## Mus musculus Nedd8 – Ubiquitin-like protein NEDD8 (entries 1 to 179 of 359)

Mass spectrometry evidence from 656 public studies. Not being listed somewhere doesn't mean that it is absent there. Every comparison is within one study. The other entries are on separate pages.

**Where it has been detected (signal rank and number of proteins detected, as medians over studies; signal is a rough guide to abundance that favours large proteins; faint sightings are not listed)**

mini-oocytes: no. 200 of 6000 (1 study)
mast cells: no. 300 of 6600 (1 study)
muscle-tendon junction: no. 260 of 3400 (1 study)
embryonic cerebral cortex: no. 370 of 6200 (2 studies, 150 to 590)
oocytes: no. 230 of 2000 (7 studies, 90 to 1400)
small intestine: no. 400 of 6000 (2 studies, 200 to 600)
gonadal adipose tissue: no. 440 of 6400 (1 study)
large intestine: no. 480 of 7300 (1 study)
Hoxb8-derived macrophages: no. 410 of 5100 (2 studies, 390 to 440)
glomeruli: no. 580 of 9700 (1 study)
Paneth cells: no. 400 of 4600 (1 study)
cortex: no. 380 of 4200 (3 studies, 350 to 1200)
pluripotent stem cells: no. 500 of 7000 (1 study)
Hepa 1-6 cells: no. 470 of 6100 (2 studies, 260 to 670)
midbrain: no. 450 of 5100 (1 study)
Paneth cells (Mus musculus with Salmonella enterica): no. 430 of 4600 (1 study)
E0771 cells: no. 520 of 6000 (1 study)
small cell lung cancer cells: no. 510 of 5700 (1 study)
peritoneal macrophages: no. 600 of 6800 (1 study)
intestine: no. 650 of 7600 (3 studies, 400 to 2200)
gonadal white adipocytes: no. 660 of 7600 (1 study)
stomach: no. 670 of 7700 (3 studies, 660 to 1500)
neuroblastoma tumor: no. 700 of 8200 (2 studies, 520 to 890)
3T3-L1 adipocytes: no. 420 of 3000 (1 study)
tendon: no. 500 of 3600 (1 study)
1-cell embryo: no. 420 of 2500 (1 study)
muscle stem cells: no. 670 of 5900 (2 studies, 430 to 910)
forepaw: no. 520 of 3500 (1 study)
astrocytes: no. 730 of 6800 (2 studies, 500 to 960)
epididymal white adipose tissue: no. 690 of 5500 (4 studies, 640 to 1300)
hypothalamus: no. 640 of 4600 (8 studies, middle half 580 to 870)
BMA3.1A7 cells: no. 710 of 5500 (1 study)
skin: no. 750 of 5500 (2 studies, 600 to 890)
BV-2 cells: no. 790 of 6100 (4 studies, 560 to 1500)
peripheral nerve: no. 570 of 2900 (1 study)
Renca cells: no. 320 of 920 (1 study)
CD8+ T cells: no. 870 of 6500 (12 studies, middle half 550 to 2100)
gastrocnemius muscle: no. 630 of 3400 (5 studies, 380 to 1500)
full-grown oocytes: no. 620 of 3200 (2 studies, 570 to 660)
subcutaneous white adipose tissue: no. 850 of 6100 (3 studies, 430 to 1200)
activated T cells: no. 530 of 2300 (1 study)
renal proximal tubule cells: no. 500 of 2000 (1 study)
saliva: no. 610 of 2700 (1 study)
thymus: no. 1000 of 7800 (3 studies, 660 to 1700)
cardiac outflow tract: no. 930 of 6200 (1 study)
pancreatic epithelial cells: no. 860 of 5400 (1 study)
C2C12 myotubes: no. 740 of 3800 (3 studies, 450 to 1500)
hematopoietic progenitor cells: no. 980 of 6600 (1 study)
skeletal muscle: no. 740 of 3600 (13 studies, middle half 560 to 1300)
CD4+ T cells: no. 1000 of 6600 (6 studies, 350 to 3200)
microglia: no. 930 of 5600 (10 studies, middle half 730 to 1200)
soleus muscle: no. 810 of 4200 (7 studies, 340 to 1800)
spinal cord macrophages: no. 1100 of 8400 (1 study)
morula: no. 830 of 4300 (2 studies, 130 to 1500)
pancreatic beta cells: no. 660 of 2700 (2 studies, 260 to 1100)
intestinal dendritic cells: no. 310 of 580 (1 study)
splenic red pulp macrophages: no. 1000 of 6400 (1 study)
pancreatic cancer cells: no. 1100 of 7100 (1 study)
cerebellum: no. 980 of 5500 (9 studies, middle half 610 to 1500)
bone marrow-derived macrophages: no. 1000 of 5600 (10 studies, middle half 780 to 1300)
cultured microglia: no. 1100 of 7000 (1 study)
AML12 cells: no. 1000 of 5800 (2 studies, 890 to 1200)
rectus femoris muscle: no. 710 of 2700 (1 study)
RAW264.7 cells: no. 990 of 5100 (4 studies, 670 to 1300)
pancreatic cancer organoids: no. 1000 of 5100 (1 study)
ovary: no. 1200 of 6900 (2 studies, 680 to 1700)
kidney cortex: no. 600 of 1800 (1 study)
abscess interface (Mus musculus with Staphylococcus aureus): no. 670 of 2200 (1 study)
embryonic fibroblasts: no. 1100 of 5900 (22 studies, middle half 700 to 1800)
iKras PDAC cells: no. 1000 of 5100 (1 study)
spinal cord: no. 830 of 3300 (6 studies, 380 to 2500)
MII oocytes: no. 1100 of 5200 (3 studies, 690 to 2300)
pericytes: no. 1000 of 5000 (1 study)
2-cell embryo: no. 640 of 1800 (2 studies, 480 to 790)
colon tuft cells: no. 430 of 830 (1 study)
bone marrow neutrophils: no. 910 of 3700 (2 studies, 710 to 1100)
tenocytes: no. 1200 of 6200 (1 study)
Th17 cells: no. 1000 of 4600 (2 studies, 900 to 1100)
podocytes: no. 1300 of 7400 (1 study)
kidney abscess (Mus musculus with Staphylococcus aureus): no. 690 of 2100 (1 study)
corpus callosum: no. 1100 of 5100 (2 studies, 850 to 1300)
immortalized bone marrow-derived macrophages: no. 1000 of 4400 (5 studies, 770 to 3000)
lens: no. 860 of 3100 (2 studies, 810 to 910)
glomerulus: no. 1200 of 6200 (4 studies, 480 to 1800)
aorta: no. 820 of 2800 (6 studies, 330 to 920)
brain: no. 1100 of 5200 (40 studies, middle half 670 to 1700)
natural killer cells: no. 1100 of 4600 (2 studies, 560 to 1600)
striatum: no. 1100 of 4900 (10 studies, middle half 700 to 1700)
prostate: no. 880 of 3100 (2 studies, 810 to 940)
pre-B cells: no. 870 of 3000 (2 studies, 300 to 1400)
inhibitory forebrain neurons: no. 970 of 3800 (1 study)
CGR8 cells: no. 1200 of 6000 (1 study)
brown adipose tissue: no. 1200 of 5300 (6 studies, 740 to 3900)
bone marrow: no. 1400 of 7600 (2 studies)
quadriceps muscle: no. 1000 of 4000 (3 studies, 590 to 2400)
colon crypt stem cells: no. 660 of 1600 (1 study)
embryonic stem cells: no. 1200 of 5000 (23 studies, middle half 770 to 2300)
leukemia stem cells: no. 1300 of 6100 (2 studies, 1200 to 1400)
retina: no. 1100 of 4400 (9 studies, middle half 950 to 1400)
cardiac endothelial cells: no. 770 of 2100 (1 study)
4-cell embryo: no. 750 of 2000 (3 studies, 570 to 1300)
frontal cortex: no. 1200 of 5400 (2 studies, 990 to 1500)
testis: no. 1300 of 5900 (7 studies, 330 to 2200)
right ventricle: no. 1200 of 4800 (4 studies, 610 to 1700)
nucleus accumbens: no. 700 of 1700 (2 studies, 310 to 1100)
cerebrospinal fluid: no. 760 of 1900 (3 studies, 480 to 1100)
cornea: no. 510 of 880 (1 study)
tibialis anterior muscle: no. 850 of 2400 (2 studies, 380 to 1300)
colon secretory progenitor cells: no. 580 of 1100 (1 study)
LSK hematopoietic stem and progenitor cells: no. 680 of 1500 (1 study)
spleen: no. 1400 of 6300 (12 studies, middle half 640 to 2100)
granulosa cells: no. 990 of 3200 (1 study)
primary myoblasts: no. 1200 of 5000 (2 studies, 180 to 2300)
neural stem cells: no. 1100 of 3700 (4 studies, 690 to 1800)
colon absorptive progenitor cells: no. 710 of 1600 (1 study)
pancreatic islets: no. 1300 of 5700 (6 studies, 610 to 5200)
heart: no. 1100 of 4200 (24 studies, middle half 700 to 1500)
forebrain: no. 1200 of 4700 (2 studies, 450 to 2000)
cornea (Mus musculus with Homo sapiens): no. 510 of 830 (1 study)
pancreas: no. 1500 of 7400 (2 studies, 1500 to 1600)
cortical neurons: no. 1300 of 5500 (7 studies, 370 to 2600)
hepatoma cells: no. 1700 of 8600 (1 study)
late 2-cell embryo: no. 1300 of 5200 (2 studies, 1100 to 1600)
motor cortex: no. 840 of 2100 (1 study)
jejunum: no. 1500 of 6700 (2 studies, 1300 to 1800)
cortical cultures: no. 950 of 2700 (2 studies, 440 to 1500)
spleen T cells: no. 1100 of 3300 (1 study)
cortical astrocytes: no. 1500 of 6500 (1 study)
MIN6 cells: no. 1700 of 8300 (1 study)
cerebral cortex: no. 1300 of 4800 (12 studies, middle half 670 to 1700)
brain endothelial cells: no. 1300 of 4900 (4 studies, 1100 to 1600)
left ventricle: no. 1300 of 4700 (6 studies, 640 to 1600)
pelvis: no. 1500 of 6100 (1 study)
macrophages: no. 1400 of 5500 (2 studies, 1200 to 1600)
calvarial osteoblasts: no. 1300 of 4800 (1 study)
Pfa1 cells: no. 1200 of 4100 (1 study)
Y1 cells: no. 1100 of 3400 (1 study)
Purkinje cells: no. 1000 of 2600 (1 study)
bone marrow inflammatory monocytes: no. 1600 of 6700 (1 study)
hippocampus: no. 1300 of 4300 (37 studies, middle half 830 to 1700)
mixed forebrain culture: no. 1100 of 3300 (1 study)
Pfa1 embryonic fibroblasts: no. 870 of 1900 (1 study)
back skin: no. 1200 of 3600 (1 study)
thalamus: no. 1900 of 8800 (1 study)
sperm: no. 1300 of 3800 (2 studies, 480 to 2100)
NIH-3T3 cells: no. 1400 of 4900 (7 studies, 670 to 2400)
γδT17 cells: no. 1600 of 6100 (1 study)
right atrium: no. 1500 of 5500 (2 studies, 1500 to 1600)
heart left ventricle: no. 1200 of 3500 (4 studies, 480 to 2500)
liver: no. 1500 of 5100 (73 studies, middle half 1000 to 2100)
left atrium: no. 1500 of 5300 (2 studies, 1400 to 1700)
kidney tubules: no. 1700 of 6100 (2 studies, 1400 to 1900)
blood progenitor cells: no. 1900 of 8300 (1 study)
MutuDC cells: no. 1700 of 6400 (1 study)
osteoclasts: no. 1300 of 3400 (1 study)
kidney: no. 1600 of 5700 (21 studies, middle half 820 to 2100)
tail tendon: no. 1000 of 2300 (1 study)
spinal cord stem cell cultures: no. 1500 of 4900 (1 study)
bone marrow-derived dendritic cells: no. 1200 of 2900 (2 studies, 600 to 1700)
activated B cells: no. 1900 of 7800 (2 studies, 1700 to 2100)
cochlea: no. 780 of 1300 (1 study)
forearm bone: no. 1700 of 6400 (1 study)
tear fluid: no. 720 of 1100 (1 study)
induced regulatory T cells: no. 1400 of 3800 (1 study)
kidney glomerulus: no. 2100 of 8800 (1 study)
lung: no. 1700 of 5700 (15 studies, middle half 1100 to 2000)
femur: no. 1800 of 6200 (1 study)
naive CD8+ T cells: no. 1500 of 4700 (2 studies, 940 to 2100)
colon enterocytes: no. 870 of 1500 (1 study)
8-cell embryo: no. 1400 of 3900 (2 studies, 1100 to 1700)
cancer-associated fibroblasts: no. 1700 of 5500 (1 study)
neocortex: no. 1600 of 5100 (1 study)
lens fiber cells: no. 1100 of 2400 (1 study)
CT26 cells: no. 1000 of 2100 (1 study)
monocytic MDSCs: no. 990 of 1900 (1 study)
cortical cultures (Mus musculus with Human alphaherpesvirus 1): no. 1500 of 4100 (1 study)
neural progenitor cells: no. 1100 of 2400 (3 studies, 630 to 1200)
late 1-cell embryo: no. 1700 of 5200 (2 studies, 1400 to 1900)
round spermatids: no. 1800 of 6100 (2 studies, 1200 to 2400)